Escherichia coli nanT Sialic acid transporter NanT

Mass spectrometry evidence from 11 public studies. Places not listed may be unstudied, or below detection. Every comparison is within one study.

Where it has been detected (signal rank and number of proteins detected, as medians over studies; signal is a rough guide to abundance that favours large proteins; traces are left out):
cultured cells [#1100 of 2300 (8 studies, middle half 750 to 1300)]

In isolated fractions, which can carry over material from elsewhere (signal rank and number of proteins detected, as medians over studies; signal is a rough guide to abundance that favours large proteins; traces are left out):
cultured cells, membrane vesicles, gradient fraction 4 [#230 of 2000 (1 study)]
cultured cells, membrane vesicles, gradient fraction 5 [#240 of 2000 (1 study)]
cultured cells, membrane vesicles, gradient fraction 3 [#220 of 1600 (1 study)]
cultured cells, membrane vesicles, gradient fraction 6 [#280 of 2000 (1 study)]
cultured cells, membranes [#330 of 2000 (1 study)]
cultured cells, membrane vesicles, gradient fraction 7 [#390 of 2000 (1 study)]
cultured cells, membrane vesicles, gradient fraction 11 [#450 of 1900 (1 study)]
cultured cells, membrane vesicles, gradient fraction 8 [#540 of 2000 (1 study)]

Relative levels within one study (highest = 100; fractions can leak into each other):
fractions of cultured cells: membrane vesicles, gradient fraction 4 100, membrane vesicles, gradient fraction 3 91, membrane vesicles, gradient fraction 5 87, membrane vesicles, gradient fraction 6 70, down to membrane vesicles 34

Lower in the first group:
nitroxoline-resistant mutant M7 vs wild type — Escherichia coli ATCC 25922 grown to early stationary phase in Mueller-Hinton broth — quantified only in wild type (n=4)
tolC ybjP double deletion vs wild type, exponential phase — Escherichia coli BW25113 cells grown in Mueller Hinton broth, exponential phase — 2.1× (n=3)
tolC ybjP double deletion vs wild type, stationary phase — Escherichia coli BW25113 cells grown in Mueller Hinton broth, stationary phase — 1.9× (n=3)

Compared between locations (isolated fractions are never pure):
Tris/Triton X-100-soluble fraction vs Tris-soluble fraction — Escherichia coli K-12 MG1655 cells grown in LB to early stationary phase — quantified only in Triton-soluble (n=3)
Tris/SDS-soluble fraction vs Tris-soluble fraction — Escherichia coli K-12 MG1655 cells grown in LB to early stationary phase — quantified only in SDS-soluble (n=3)